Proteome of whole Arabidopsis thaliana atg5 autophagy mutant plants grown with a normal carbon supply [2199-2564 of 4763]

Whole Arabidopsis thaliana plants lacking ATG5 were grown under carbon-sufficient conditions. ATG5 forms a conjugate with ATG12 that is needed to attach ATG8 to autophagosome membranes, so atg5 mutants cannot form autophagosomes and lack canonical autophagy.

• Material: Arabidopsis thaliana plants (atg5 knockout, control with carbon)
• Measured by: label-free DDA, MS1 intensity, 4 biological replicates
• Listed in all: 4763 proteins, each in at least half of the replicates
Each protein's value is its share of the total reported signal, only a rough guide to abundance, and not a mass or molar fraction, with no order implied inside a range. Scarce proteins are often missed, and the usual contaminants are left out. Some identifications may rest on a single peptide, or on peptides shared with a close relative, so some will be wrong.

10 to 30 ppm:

| symbol | accession | protein name |
| --- | --- | --- |
| 2ODDC23.1 | Q84MB6 | Homoarginine-6-hydroxylase 2-ODD-C23.1 |
| ACCT1 | Q9FIK7 | Acetyl-CoA acetyltransferase 1 |
| ACH2 | F4HU51 | Acyl-CoA hydrolase 2 |
| ADNT1 | O04619 | Mitochondrial adenine nucleotide transporter ADNT1 |
| ADT3 | Q9ZUY3 | Arogenate dehydratase 3, chloroplastic |
| AGO4 | Q9ZVD5 | Protein argonaute 4 |
| AIG2LC | A2RVS4 | AIG2-like protein C |
| AKR4C11 | Q9M338 | Aldo-keto reductase family 4 member C11 |
| ALDH2B7 | Q8S528 | Aldehyde dehydrogenase family 2 member B7, mitochondrial |
| AMY3 | Q94A41 | Alpha-amylase 3, chloroplastic |
| ANN4 | Q9ZVJ6 | Annexin D4 |
| APG3 | Q8RX79 | Peptide chain release factor APG3, chloroplastic |
| APL2 | P55230 | Glucose-1-phosphate adenylyltransferase large subunit 2, chloroplastic |
| APR2 | P92981 | 5'-adenylylsulfate reductase 2, chloroplastic |
| ARGAH1 | P46637 | Arginase 1, mitochondrial |
| ARP4 | Q84M92 | Actin-related protein 4 |
| ARP7 | Q8L4Y5 | Actin-related protein 7 |
| ASA2 | P32069 | Anthranilate synthase alpha subunit 2, chloroplastic |
| ASP4 | P46646 | Aspartate aminotransferase, cytoplasmic isozyme 2 |
| ASPG1 | Q9LS40 | Protein ASPARTIC PROTEASE IN GUARD CELL 1 |
| At1g01170 | AT1G01170 | (thale cress) hypothetical protein |
| At1g03030 | AT1G03030 | (thale cress) hypothetical protein |
| AT1G04530.1 | AT1G04530.1 | tetratricopeptide repeat 4 |
| At1g04850 | AT1G04850 | UBA domain-containing protein |
| At1g07440 | P0DKI3 | Tropinone reductase homolog At1g07440 |
| At1g09490 | AT1G09490 | NAD-dependent epimerase/dehydratase domain-containing protein |
| At1g14710 | AT1G14710 | (thale cress) hypothetical protein |
| At1g16210 | AT1G16210 | Coiled-coil domain-containing protein |
| At1g21350 | AT1G21350 | At1g21350 |
| At1g21850 | AT1G21850 | SKU5 similar 8 |
| At1g22440 | Q9SK87 | Alcohol dehydrogenase-like 2 |
| At1g27090 | AT1G27090 | (thale cress) hypothetical protein |
| At1g30470 | AT1G30470 | SIT4 phosphatase-associated family protein |
| At1g31730 | Q8L7A9 | AP-4 complex subunit epsilon |
| At1g33810 | AT1G33810 | Uncharacterized protein |
| At1g44820 | AT1G44820 | At1g44820 |
| At1g44835 | AT1G44835 | YbaK/aminoacyl-tRNA synthetase-associated domain-containing protein |
| At1g53430 | C0LGG8 | Probable LRR receptor-like serine/threonine-protein kinase At1g53430 |
| At1g56110 | AT1G56110 | homolog of nucleolar protein NOP56 |
| At1g58270 | AT1G58270 | Expressed protein |
| At1g63350 | Q9C8T9 | Putative disease resistance protein At1g63350 |
| At1g66070 | AT1G66070 | Eukaryotic translation initiation factor 3 subunit J |
| At1g67680 | AT1G67680 | Signal recognition particle subunit SRP72 |
| At1g69510 | AT1G69510 | cAMP-regulated phosphoprotein 19-related protein |
| At1g70820 | AT1G70820 | phosphoglucomutase (alpha-D-glucose-1,6-bisphosphate-dependent) |
| At1g71950 | AT1G71950 | Subtilisin Propeptide-Like Inhibitor 1 |
| At1g77670 | AT1G77670 | At1g77670 |
| At1g79010 | Q42599 | NADH dehydrogenase [ubiquinone] iron-sulfur protein 8-A, mitochondrial |
| At1g80500 | AT1G80500 | Trafficking protein particle complex subunit 2 |
| AT2G18740.1 | AT2G18740.1 | PORCUPINE, Sm protein E1 |
| At2g20930 | AT2G20930 | AT2G20930 protein |
| At2g23820 | AT2G23820 | 5'-deoxynucleotidase |
| At2g23930 | O82221 | Probable small nuclear ribonucleoprotein G |
| At2g25430 | Q8LF20 | Putative clathrin assembly protein At2g25430 |
| At2g25950 | AT2G25950 | PITH domain protein (DUF1000) |
| AT2G32090.1 | AT2G32090.1 | Glyoxalase I-Like |
| At2g33220 | O49313 | NADH dehydrogenase [ubiquinone] 1 alpha subcomplex subunit 13-B |
| At2g35450 | AT2G35450 | Uncharacterized protein At2g35450 |
| At2g35810 | AT2G35810 | Ureidoglycolate hydrolase |
| At2g39670 | AT2G39670 | Radical SAM superfamily protein |
| At2g43620 | O22841 | Endochitinase At2g43620 |
| At2g47710 | AT2G47710 | Adenine nucleotide alpha hydrolases-like superfamily protein |
| At3g01980 | AT3G01980 | NAD(P)-binding Rossmann-fold superfamily protein |
| At3g02320 | Q9SRU7 | tRNA (guanine(26)-N(2))-dimethyltransferase 2 |
| At3g02770 | Q9M8R9 | Putative 4-hydroxy-4-methyl-2-oxoglutarate aldolase 1 |
| At3g02880 | Q9M8T0 | Probable inactive receptor kinase At3g02880 |
| AT3G04260.1 | AT3G04260.1 | plastid transcriptionally active 3, PIGMENT DEFECTIVE 324 |
| At3g05600 | AT3G05600 | Epoxide hydrolase 1 |
| At3g07680 | Q9S7M9 | Transmembrane emp24 domain-containing protein p24beta2 |
| AT3G07750.1 | AT3G07750.1 | ribosomal RNA processing 42 |
| At3g08947 | AT3G08947 | ARM repeat superfamily protein |
| At3g09350 | AT3G09350 | Fes1A |
| At3g09890 | AT3G09890 | (thale cress) hypothetical protein |
| At3g12080 | AT3G12080 | embryo defective 2738 |
| At3g12800 | Q9LTV6 | Peroxisomal 2,4-dienoyl-CoA reductase [(3E)-enoyl-CoA-producing] |
| At3g13160 | Q9LK57 | Small ribosomal subunit protein mS79 (rPPR3b) |
| At3g15090 | AT3G15090 | AT3g15090/K15M2_24 |
| At3g16530 | Q9LK72 | Lectin-like protein At3g16530 |
| At3g16850 | AT3G16850 | Polygalacturonase Clade F 5 |
| At3g18390 | AT3G18390 | embryo defective 1865 |
| At3g20820 | AT3G20820 | Leucine-rich repeat-containing N-terminal plant-type domain-containing protein |
| At3g25545 | AT3G25545 | AT3g25550/MWL2_17 |
| At3g26460 | AT3G26460 | Major latex protein-like |
| At3g44620 | AT3G44620 | acid phosphatase |
| At3g46280 | AT3G46280 | Uncharacterized protein At3g46280 |
| At3g47070 | AT3G47070 | Uncharacterized protein At3g47070 |
| At3g48140 | AT3G48140 | (thale cress) hypothetical protein |
| At3g48470 | AT3G48470 | EMBRYO DEFECTIVE 2423 |
| AT3G49800.1 | AT3G49800.1 |  |
| At3g50040 | AT3G50040 | At3g50040 |
| At3g53970 | Q9M330 | Probable proteasome inhibitor |
| At3g55430 | AT3G55430 | glucan endo-1,3-beta-D-glucosidase |
| At3g56460 | AT3G56460 | Enoyl reductase (ER) domain-containing protein |
| At3g58600 | AT3G58600 | Adaptin ear-binding coat-associated protein 1 NECAP-1 |
| At3g60450 | AT3G60450 | Phosphoglycerate mutase family protein |
| At3g62010 | AT3G62010 | Metal ion-binding protein |
| At3g62110 | AT3G62110 | Polygalacturonase Clade F 10 |
| At4g02480 | AT4G02480 | Uncharacterized protein At4g02480 |
| At4g10100 | Q9S7A3 | Molybdopterin synthase sulfur carrier subunit |
| At4g13860 | AT4G13860 | RNA-binding (RRM/RBD/RNP motifs) family protein |
| At4g16800 | F4JML5 | Probable enoyl-CoA hydratase 2, mitochondrial |
| At4g17270 | Q9M0M4 | Putative MO25-like protein At4g17270 |
| AT4G17720.1 | AT4G17720.1 | INVOLVED IN rRNA PROCESSING 3, BPA1-Like 1 |
| At4g18030 | Q94EJ6 | Probable methyltransferase PMT14 |
| At4g23730 | AT4G23730 | glucose-6-phosphate 1-epimerase |
| At4g24130 | AT4G24130 | (thale cress) hypothetical protein |
| At4g24930 | Q9SW33 | Thylakoid lumenal 17.9 kDa protein, chloroplastic |
| At4g26220 | Q9C5D7 | Probable caffeoyl-CoA O-methyltransferase At4g26220 |
| At4g26370 | AT4G26370 | Antitermination NusB domain-containing protein |
| At4g27595 | F4JJP1 | WEB family protein At4g27595, chloroplastic |
| At4g29490 | AT4G29490 | Xaa-Pro dipeptidase |
| At4g29690 | AT4G29690 | At4g29690 |
| AT4G30480.2 | AT4G30480.2 | tetratricopeptide repeat 1 |
| At4g30620 | Q9M098 | Nucleoid-associated protein At4g30620, chloroplastic |
| AT4G30720.1 | AT4G30720.1 | PIGMENT DEFECTIVE 327 |
| At4g31140 | Q9M088 | Glucan endo-1,3-beta-glucosidase 5 |
| At4g31490 | Q9SV20 | Coatomer subunit beta-2 |
| At4g31530 | AT4G31530 | Relaxation of qH |
| At4g31810 | Q8RXN4 | Small ribosomal subunit protein mS47 |
| At4g32260 | AT4G32260 | PIGMENT DEFECTIVE 334 |
| At4g32930 | AT4G32930 | Uncharacterized protein |
| At4g33120 | AT4G33120 | Uncharacterized protein |
| At4g34730 | O65693 | Probable ribosome-binding factor A, chloroplastic |
| At4g34920 | AT4G34920 | Phosphatidylinositol-specific phospholipase C X domain-containing protein |
| At4g35360 | AT4G35360 | Pantothenate kinase |
| At4g36390 | Q8H0V1 | CDK5RAP1-like protein |
| At4g37550 | AT4G37550 | Acetamidase/Formamidase family protein |
| At4g40080 | Q8L936 | Putative clathrin assembly protein At4g40080 |
| At5g02280 | AT5G02280 | Trafficking protein particle complex subunit |
| At5g04885 | AT5G04885 | Uncharacterized protein At5g04885 |
| AT5G05480.1 | AT5G05480.1 |  |
| At5g07030 | AT5G07030 | Peptidase A1 domain-containing protein |
| At5g07830 | Q9FF10 | Heparanase-like protein 1 |
| At5g10830 | AT5G10830 | (thale cress) hypothetical protein |
| At5g10910 | AT5G10910 | Chloroplast MraW-Like |
| At5g11330 | AT5G11330 | FAD-binding domain-containing protein |
| At5g11580 | AT5G11580 | Regulator of chromosome condensation (RCC1) family protein |
| At5g12410 | AT5G12410 | THUMP domain-containing protein |
| At5g13360 | AT5G13360 | Auxin-responsive GH3 family protein |
| At5g14540 | AT5G14540 | AT5G14540 protein |
| At5g15320 | AT5G15320 | ATP synthase E chain |
| At5g18400 | Q8L7Z3 | Anamorsin homolog |
| At5g19230 | Q8GUL8 | Uncharacterized GPI-anchored protein At5g19230 |
| At5g22100 | Q9C578 | Probable RNA 3'-terminal phosphate cyclase-like protein |
| At5g22480 | AT5G22480 | Zinc finger ZPR1-type domain-containing protein |
| At5g24165 | AT5G24165 | (thale cress) hypothetical protein |
| At5g24260 | AT5G24260 | At5g24260 |
| At5g24690 | AT5G24690 | Uncharacterized protein At5g24690 |
| At5g39410 | Q8LGI2 | Probable mitochondrial saccharopine dehydrogenase-like oxidoreductase At5g39410 |
| At5g41740 | AT5G41740 | Disease resistance like protein |
| At5g42770 | AT5G42770 | (thale cress) hypothetical protein |
| At5g48220 | AT5G48220 | indole-3-glycerol-phosphate synthase |
| At5g49930 | AT5G49930 | embryo defective 1441 |
| At5g51390 | AT5G51390 | Uncharacterized protein |
| At5g52970 | Q9LVV5 | Thylakoid lumenal 15.0 kDa protein 2, chloroplastic |
| At5g59730 | AT5G59730 | exocyst subunit exo70 family protein H7 |
| At5g61970 | AT5G61970 | Signal recognition particle subunit SRP68 |
| At5g64180 | AT5G64180 | Tropomyosin |
| At5g64250 | AT5G64250 | Uncharacterized protein |
| AT5G65760.1 | AT5G65760.1 |  |
| At5g66470 | Q8VZ74 | GTPase ERA-like, chloroplastic |
| At5g67150 | AT5G67150 | HXXXD-type acyl-transferase family protein |
| ATXR2 | Q5PP37 | Histone-lysine N-methyltransferase ATXR2 |
| BCCP2 | Q9LLC1 | Biotin carboxyl carrier protein of acetyl-CoA carboxylase 2, chloroplastic |
| BCHC2 | F4IG73 | BEACH domain-containing protein C2 |
| BETAA-AD | Q9LDK9 | Beta-adaptin-like protein A |
| BGAL1 | Q9SCW1 | Beta-galactosidase 1 |
| BGLU25 | O82772 | Probable inactive beta-glucosidase 25 |
| BOB1 | Q9LV09 | Protein BOBBER 1 |
| BRCA2B | Q7Y1C4 | Protein BREAST CANCER SUSCEPTIBILITY 2 homolog B |
| BRN1 | Q8LFS6 | RNA-binding protein BRN1 |
| BSK7 | F4I3M3 | Serine/threonine-protein kinase BSK7 |
| BTS | Q8LPQ5 | Zinc finger protein BRUTUS |
| BXL7 | Q9SGZ5 | Probable beta-D-xylosidase 7 |
| CBR1 | Q9ZNT1 | NADH--cytochrome b5 reductase 1 |
| CCD1 | O65572 | Carotenoid 9,10(9',10')-cleavage dioxygenase 1 |
| CCD8 | Q8VY26 | Carotenoid cleavage dioxygenase 8, chloroplastic |
| CDC48E | Q9LZF6 | Cell division control protein 48 homolog E |
| CDI | Q9XIP8 | Protein CDI |
| CESA10 | Q9SKJ5 | Probable cellulose synthase A catalytic subunit 10 [UDP-forming] |
| ChiC | O81862 | Class V chitinase |
| ChlADR1 | Q9FZ42 | NADPH-dependent aldehyde reductase 1, chloroplastic |
| CHX17 | Q9SUQ7 | Cation/H(+) antiporter 17 |
| COAD | Q9ZPV8 | Phosphopantetheine adenylyltransferase |
| COX6A | Q9T070 | Cytochrome c oxidase subunit 6a, mitochondrial |
| CPK5 | Q38871 | Calcium-dependent protein kinase 5 |
| CSD3 | Q9FK60 | Superoxide dismutase [Cu-Zn] 3 |
| CSN1 | P45432 | COP9 signalosome complex subunit 1 |
| CSP3 | Q94C69 | Cold shock domain-containing protein 3 |
| CURT1B | Q8LCA1 | Protein CURVATURE THYLAKOID 1B, chloroplastic |
| CUTA | P93009 | Protein CutA, chloroplastic |
| CXE4 | Q9FX93 | Probable carboxylesterase 4, mitochondrial |
| CYP71 | Q8W4D0 | Peptidyl-prolyl cis-trans isomerase CYP71 |
| CYP74A | Q96242 | Allene oxide synthase, chloroplastic |
| CYP83B1 | O65782 | Cytochrome P450 83B1 |
| D14 | Q9SQR3 | Strigolactone esterase D14 |
| DGR1 | Q9SSB7 | Protein DUF642 L-GALACTONO-1,4-LACTONE-RESPONSIVE GENE 1 |
| DIR6 | Q9SUQ8 | Dirigent protein 6 |
| DIT2-1 | Q9FMF7 | Dicarboxylate transporter 2.1, chloroplastic |
| ECI2 | O23299 | Enoyl-CoA delta isomerase 2, peroxisomal |
| ECT3 | F4K1Z0 | YTH domain-containing protein ECT3 |
| EIF(ISO)4G2 | O82233 | Eukaryotic translation initiation factor isoform 4G-2 |
| EIF4E1 | O23252 | Eukaryotic translation initiation factor 4E-1 |
| EMB1796 | Q9M3A8 | Pentatricopeptide repeat-containing protein At3g49240, mitochondrial |
| EMB2761 | F4IFC5 | Threonine--tRNA ligase, chloroplastic/mitochondrial 2 |
| EML | Q9M9H3 | Embryogenesis-like protein |
| ENODL13 | Q8LC95 | Early nodulin-like protein 13 |
| ENP1 | Q8RWS4 | Bystin |
| EPSIN1 | Q8VY07 | Clathrin interactor EPSIN 1 |
| ERD15 | Q39096 | Protein EARLY RESPONSIVE TO DEHYDRATION 15 |
| ERD7 | O48832 | Protein EARLY-RESPONSIVE TO DEHYDRATION 7, chloroplastic |
| ERF1-3 | P35614 | Eukaryotic peptide chain release factor subunit 1-3 |
| FAHD1 | Q93ZE5 | Oxaloacetate tautomerase FAHD1, mitochondrial |
| FD3 | Q9ZQG8 | Ferredoxin-3, chloroplastic |
| FDC2 | Q9C7Y4 | Ferredoxin C 2, chloroplastic |
| FER | Q9SCZ4 | Receptor-like protein kinase FERONIA |
| FKBP15-1 | Q38935 | Peptidyl-prolyl cis-trans isomerase FKBP15-1 |
| FKBP16-1 | Q944B0 | Peptidyl-prolyl cis-trans isomerase FKBP16-1, chloroplastic |
| FKBP19 | Q9LYR5 | Peptidyl-prolyl cis-trans isomerase FKBP19, chloroplastic |
| FLA9 | Q9ZWA8 | Fasciclin-like arabinogalactan protein 9 |
| FMOGS-OX5 | A8MRX0 | Flavin-containing monooxygenase FMO GS-OX5 |
| FTSH3 | Q84WU8 | ATP-dependent zinc metalloprotease FTSH 3, mitochondrial |
| GAMMA-ADR | Q84K16 | AP-1 complex subunit gamma-1 |
| GATC | F4JV80 | Glutamyl-tRNA(Gln) amidotransferase subunit C, chloroplastic/mitochondrial |
| GER1 | O49213 | GDP-L-fucose synthase 1 |
| GET3B | A1L4Y1 | ATPase GET3B |
| GL2 | P46607 | Homeobox-leucine zipper protein GLABRA 2 |
| GPAT9 | Q8GWG0 | Glycerol-3-phosphate acyltransferase 9 |
| GSTU7 | Q9ZW24 | Glutathione S-transferase U7 |
| HAT | Q9M2N5 | Zinc finger BED domain-containing protein DAYSLEEPER |
| HGO | Q9ZRA2 | Homogentisate 1,2-dioxygenase |
| HIPL1 | Q9SSG3 | HIPL1 protein |
| HISN7 | Q6NPM8 | Bifunctional phosphatase IMPL2, chloroplastic |
| HLB1 | Q9FHY8 | Protein HLB1 |
| HNL | Q9LFT6 | Alpha-hydroxynitrile lyase |
| HOL3 | Q6AWU6 | Probable thiol methyltransferase 2 |
| HST | Q9FI78 | Shikimate O-hydroxycinnamoyltransferase |
| IF3-2 | O82234 | Translation initiation factor IF3-2, chloroplastic |
| IGMT1 | Q9LPU5 | Indole glucosinolate O-methyltransferase 1 |
| IJ | Q9LDY9 | Protein Iojap, chloroplastic |
| IMPA4 | O80480 | Importin subunit alpha-4 |
| IMPA6 | Q9FWY7 | Importin subunit alpha-6 |
| INVE | Q9FK88 | Alkaline/neutral invertase E, chloroplastic |
| IPK2b | Q9FLT2 | Inositol polyphosphate multikinase beta |
| JAL32 | O04312 | Jacalin-related lectin 32 |
| KAT5 | Q570C8 | 3-ketoacyl-CoA thiolase 5, peroxisomal |
| KIN12C | Q27IK7 | Kinesin-like protein KIN-12C |
| KTI1 | Q39091 | Kunitz trypsin inhibitor 1 |
| LHCB3 | Q9S7M0 | Chlorophyll a-b binding protein 3, chloroplastic |
| LOG8 | Q84MC2 | Cytokinin riboside 5'-monophosphate phosphoribohydrolase LOG8 |
| LSM3A | Q9LMN4 | Sm-like protein LSM3A |
| LSM4 | F4K4E3 | Sm-like protein LSM4 |
| LYM1 | Q93ZH0 | LysM domain-containing GPI-anchored protein 1 |
| LYM2 | O23006 | LysM domain-containing GPI-anchored protein 2 |
| MAP1B | Q9FV52 | Methionine aminopeptidase 1B, chloroplastic |
| MAP2B | Q56Y85 | Methionine aminopeptidase 2B |
| MCM5 | O80786 | DNA replication licensing factor MCM5 |
| MDAR4 | Q9LK94 | Monodehydroascorbate reductase 4, peroxisomal |
| MENB | Q8GYN9 | 1,4-dihydroxy-2-naphthoyl-CoA synthase, peroxisomal |
| MET1 | Q94BS2 | Protein MET1, chloroplastic |
| MIRO1 | Q8RXF8 | Mitochondrial Rho GTPase 1 |
| MOCS2 | O22827 | Molybdopterin synthase catalytic subunit |
| MORF9 | Q9LPZ1 | Multiple organellar RNA editing factor 9, chloroplastic |
| MOS11 | Q9LZ08 | Protein MODIFIER OF SNC1 11 |
| MPK3 | Q39023 | Mitogen-activated protein kinase 3 |
| MSBP2 | Q9M2Z4 | Membrane steroid-binding protein 2 |
| MTERF4 | Q9ZT96 | Transcription termination factor MTERF4, chloroplastic |
| NCA1 | Q9M2V1 | Protein NCA1 |
| ndhH | P56753 | NAD(P)H-quinone oxidoreductase subunit H, chloroplastic |
| ndhJ | P56754 | NAD(P)H-quinone oxidoreductase subunit J, chloroplastic |
| NIFU2 | Q93W20 | NifU-like protein 2, chloroplastic |
| NRPB11 | Q38859 | DNA-directed RNA polymerases II, IV and V subunit 11 |
| NRPB2 | P38420 | DNA-directed RNA polymerase II subunit 2 |
| NRPB3 | Q39211 | DNA-directed RNA polymerases II, IV and V subunit 3 |
| NRPB8B | Q9M1A8 | DNA-directed RNA polymerases II, IV and V subunit 8B |
| NTR1 | Q39243 | Thioredoxin reductase 1, mitochondrial |
| NUDT1 | Q9CA40 | Nudix hydrolase 1 |
| NUP50A | Q9C829 | Nuclear pore complex protein NUP50A |
| ORP3B | Q9SR33 | Oxysterol-binding protein-related protein 3B |
| PAC | Q39089 | Protein PALE CRESS, chloroplastic |
| PAL2 | P45724 | Phenylalanine ammonia-lyase 2 |
| PAL4 | Q9SS45 | Phenylalanine ammonia-lyase 4 |
| PAP1 | O81439 | Probable plastid-lipid-associated protein 1, chloroplastic |
| PAP12 | Q38924 | Fe(3+)-Zn(2+) purple acid phosphatase 12 |
| PBB2 | Q7DLS1 | Proteasome subunit beta type-7-B |
| PCNA2 | Q9ZW35 | Proliferating cell nuclear antigen 2 |
| PDF1A | Q9FV53 | Peptide deformylase 1A, chloroplastic/mitochondrial |
| PDIL2-3 | O48773 | Protein disulfide-isomerase 2-3 |
| PDX12 | Q9ZNR6 | Pyridoxal 5'-phosphate synthase-like subunit PDX1.2 |
| PER17 | Q9SJZ2 | Peroxidase 17 |
| PER21 | Q42580 | Peroxidase 21 |
| PEX11D | O80845 | Peroxisomal membrane protein 11D |
| PFD1 | Q94AF7 | Prefoldin subunit 1 |
| PFK1 | Q9M0F9 | ATP-dependent 6-phosphofructokinase 1 |
| PGDH2 | O04130 | D-3-phosphoglycerate dehydrogenase 2, chloroplastic |
| PGLP2 | Q8GWU0 | Phosphoglycolate phosphatase 2 |
| PHOT1 | O48963 | Phototropin-1 |
| PHOT2 | P93025 | Phototropin-2 |
| PP2A1 | Q07099 | Serine/threonine-protein phosphatase PP2A-1 catalytic subunit |
| PPD4 | O49292 | PsbP domain-containing protein 4, chloroplastic |
| PPD6 | Q9LXX5 | PsbP domain-containing protein 6, chloroplastic |
| PRORP3 | F4JKB6 | Proteinaceous RNase P 3 |
| PSL4 | Q9FM96 | Glucosidase 2 subunit beta |
| PSP | O82796 | Phosphoserine phosphatase, chloroplastic |
| PTAC10 | F4JF21 | Protein PLASTID TRANSCRIPTIONALLY ACTIVE 10 |
| PUR2 | P52420 | Phosphoribosylamine--glycine ligase, chloroplastic |
| PUX5 | Q7Y175 | Plant UBX domain-containing protein 5 |
| QS | Q9FGS4 | Quinolinate synthase, chloroplastic |
| RAD52-2 | Q9FIJ4 | DNA repair RAD52-like protein 2, chloroplastic |
| RANGAP1 | Q9LE82 | RAN GTPase-activating protein 1 |
| RBG3 | Q9FNR1 | Glycine-rich RNA-binding protein 3, mitochondrial |
| RBP47B' | Q8VXZ9 | Polyadenylate-binding protein RBP47B' |
| RCE1 | Q9SDY5 | NEDD8-conjugating enzyme Ubc12 |
| RFS2 | Q94A08 | Probable galactinol--sucrose galactosyltransferase 2 |
| RH39 | Q56X76 | DEAD-box ATP-dependent RNA helicase 39 |
| RH50 | Q8GUG7 | DEAD-box ATP-dependent RNA helicase 50 |
| RHD3 | P93042 | Protein ROOT HAIR DEFECTIVE 3 |
| RHM3 | Q9LH76 | Trifunctional UDP-glucose 4,6-dehydratase/UDP-4-keto-6-deoxy-D-glucose 3,5-epimerase/UDP-4-keto-L-rhamnose-reductase RHM3 |
| RNP1 | Q8W034 | Heterogeneous nuclear ribonucleoprotein 1 |
| RPA2A | Q9ZQ19 | Replication protein A 32 kDa subunit A |
| RPL39A | P51424 | Large ribosomal subunit protein eL39z/eL39x |
| RPN8B | Q9C774 | 26S proteasome non-ATPase regulatory subunit 7 homolog B |
| RPP3A | Q9SVZ6 | Large ribosomal subunit protein P3z |
| RTNLB3 | Q9SH59 | Reticulon-like protein B3 |
| SCAMP3 | Q9M5P2 | Secretory carrier-associated membrane protein 3 |
| SCPL48 | Q56WF8 | Serine carboxypeptidase-like 48 |
| SDH7A | Q9C5E8 | Succinate dehydrogenase subunit 7A, mitochondrial |
| SEC23E | Q9LUG1 | Protein transport protein SEC23 E |
| SMT1 | Q9LM02 | Cycloartenol-C-24-methyltransferase |
| SOT12 | P52839 | Cytosolic sulfotransferase 12 |
| SRK2B | Q9C958 | Serine/threonine-protein kinase SRK2B |
| SS2 | Q9MAC8 | Starch synthase 2, chloroplastic/amyloplastic |
| STT3A | Q93ZY3 | Dolichyl-diphosphooligosaccharide--protein glycosyltransferase subunit STT3A |
| TFCB | Q67Z52 | Tubulin-folding cofactor B |
| TGG5 | Q3ECS3 | Myrosinase 5 |
| THY-1 | Q05762 | Bifunctional dihydrofolate reductase-thymidylate synthase 1 |
| TIM10 | Q9ZW33 | Mitochondrial import inner membrane translocase subunit TIM10 |
| TIM22-2 | Q94EH2 | Chloroplastic import inner membrane translocase subunit TIM22-2 |
| TIP2-1 | Q41951 | Aquaporin TIP2-1 |
| TL29 | P82281 | Thylakoid lumenal 29 kDa protein, chloroplastic |
| TOC33 | O23680 | Translocase of chloroplast 33, chloroplastic |
| TOC34 | Q38906 | Translocase of chloroplast 34, chloroplastic |
| TOL3 | Q9LPL6 | TOM1-like protein 3 |
| TOM20-2 | P82873 | Mitochondrial import receptor subunit TOM20-2 |
| TOM9-2 | Q9FNC9 | Mitochondrial import receptor subunit TOM9-2 |
| TOPP8 | O82734 | Serine/threonine-protein phosphatase PP1 isozyme 8 |
| TRPA1 | O22765 | Tryptophan synthase alpha chain |
| TRZ2 | Q8L633 | tRNase Z TRZ2, chloroplastic |
| TTL | Q9LVM5 | Uric acid degradation bifunctional protein TTL |
| TUBB1 | P12411 | Tubulin beta-1 chain |
| UBC13 | Q42541 | Ubiquitin-conjugating enzyme E2 13 |
| UBC7 | Q42540 | Ubiquitin-conjugating enzyme E2 7 |
| UCR1-2 | Q9LYR2 | Cytochrome b-c1 complex subunit Rieske-2, mitochondrial |
| UGT71C4 | Q9LML6 | Flavonol 3-O-glucosyltransferase UGT71C4 |
| UGT76C2 | Q9FIA0 | UDP-glycosyltransferase 76C2 |
| UGT85A1 | Q9SK82 | UDP-glycosyltransferase 85A1 |
| URH1 | Q9SJM7 | Uridine nucleosidase 1 |
| URH2 | Q8LAC4 | Probable uridine nucleosidase 2 |
| UXS5 | Q9SN95 | UDP-glucuronic acid decarboxylase 5 |
| VIP1 | F4J8C6 | Inositol hexakisphosphate and diphosphoinositol-pentakisphosphate kinase VIP1 |
| VPS29 | Q9STT2 | Vacuolar protein sorting-associated protein 29 |
| VTC4 | Q9M8S8 | Inositol-phosphate phosphatase |
| WLIM1 | Q94JX5 | LIM domain-containing protein WLIM1 |
| XI-K | F4K5J1 | Myosin-17 |
| XYN5 | A0A1P8B8F8 | Endo-1,4-beta-xylanase 5 |
| Y14 | F4I9J7 | RNA-binding protein Y14 |